# Homo sapiens CEACAM7, Cell adhesion molecule CEACAM7

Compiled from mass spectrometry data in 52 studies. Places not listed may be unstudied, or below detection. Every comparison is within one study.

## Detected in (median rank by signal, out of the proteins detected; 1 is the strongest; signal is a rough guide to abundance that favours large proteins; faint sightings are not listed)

• stool: #37 of 370 (1 study)
• feces: #79 of 610 (1 study)
• colon goblet cells: #300 of 6800 (1 study)
• municipal wastewater influent (microbial community with Homo sapiens): #420 of 9000 (1 study)
• feces (microbial community with Homo sapiens): #150 of 820 (3 studies, 53 to 190)
• ocular surface: #260 of 1600 (1 study)
• vagina (microbial community with Homo sapiens): #270 of 520 (1 study)
• stool microbiome (microbial community with Homo sapiens): #330 of 720 (1 study)
• tear fluid: #650 of 2700 (6 studies, 510 to 2200)
• rectal cancer: #930 of 4000 (1 study)
• sweat: #480 of 920 (2 studies, 470 to 480)
• 3D intestinal model: #530 of 1100 (1 study)
• colon: #1300 of 4600 (4 studies, 680 to 2000)
• 3D intestinal model (Homo sapiens with Entamoeba histolytica): #720 of 1200 (1 study)
• proximal colon: #860 of 1600 (1 study)
• urine: #1100 of 2200 (3 studies, 710 to 1100)
• colon mucosa: #1600 of 4200 (3 studies, 820 to 1700)
• transplanted colon organoids: #2000 of 6700 (1 study)
• distal colon: #990 of 1600 (1 study)
• ascending colon: #1400 of 2300 (1 study)
• skin organoid epidermis: #2600 of 7100 (1 study)
• uterine fluid: #1600 of 2400 (1 study)
• keratinocytes: #2200 of 4300 (1 study)
• intestinal organoid monolayers (Homo sapiens with microbial community): #2700 of 6300 (1 study)
• colon organoids: #2900 of 7500 (1 study)
• urinary bladder: #2500 of 4600 (1 study)
• bronchial epithelial cells: #2300 of 3700 (1 study)
• pancreas: #3600 of 6200 (1 study)
• liver metastasis: #4000 of 7000 (1 study)
• metastatic pancreatic ductal adenocarcinoma tumor: #4100 of 7000 (1 study)
• HepG2 cells: #4400 of 8000 (2 studies, 3400 to 5300)
• exocrine pancreas parenchyma: #3800 of 5900 (1 study)

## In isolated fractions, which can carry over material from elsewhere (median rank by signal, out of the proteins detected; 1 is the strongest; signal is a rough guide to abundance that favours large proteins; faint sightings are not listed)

• amniotic fluid, extracellular vesicles: #320 of 3400 (3 studies, 210 to 840)
• urine, extracellular vesicles: #360 of 1500 (1 study)

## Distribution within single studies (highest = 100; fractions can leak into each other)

• PH5CH hepatocytes 100, SNU-387 cells 69, Huh7 cells 57, SNU-182 cells 48, down to HuH-1 cells 8

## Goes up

• TNFa-mix vs untreated — human Caco-2 cells — quantified only in TNFa-mix (n=6)
• differentiated cells vs stem cells — differentiated epithelial cells of human colon organoids grown in vitro vs stem cells of human colon organoids grown in vitro — 7.8-fold (n=3)
• 3D bioreactor vs 2D plate culture, exomeres — conditioned medium of human DiFi colorectal cancer cells — quantified only in Exomere 3D (n=3)
• 3D bioreactor vs 2D plate culture, supermeres — conditioned medium of human DiFi colorectal cancer cells — quantified only in Supermere 3D (n=3)
• neoplastic parenchyma vs histologically healthy acinar parenchyma — microdissected parenchymal regions of pancreas from pancreatic ductal adenocarcinoma patients — 2.4-fold (n=9)

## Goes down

• alpha variant SARS-CoV-2 (7 days) vs not infected — human Calu-3 lung adenocarcinoma cells — 1.7-fold (n=3)
• colon tumour vs non-tumour mucosa — extracellular vesicles isolated from the interstitium of human colon tissue — 5.3-fold (n=10)
• colorectal cancer tumor vs adjacent normal tissue — colon tissue from colorectal cancer patients — 5.2-fold (n=45)
• inflamed Crohn's disease vs non-IBD control — colon mucosa from surgical resections of humans — 3.1-fold (n=8)

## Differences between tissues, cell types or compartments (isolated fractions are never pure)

• non-vesicular fraction vs small EVs — conditioned medium of human DiFi colorectal cancer cells grown in a 3D hollow-fiber bioreactor — quantified only in Small EVs (n=4)
• HepG2 cells vs PH5CH hepatocytes — Homo sapiens — 2.2-fold lower (n=3)
• HLE cells vs PH5CH hepatocytes — Homo sapiens — 2.3-fold lower (n=3)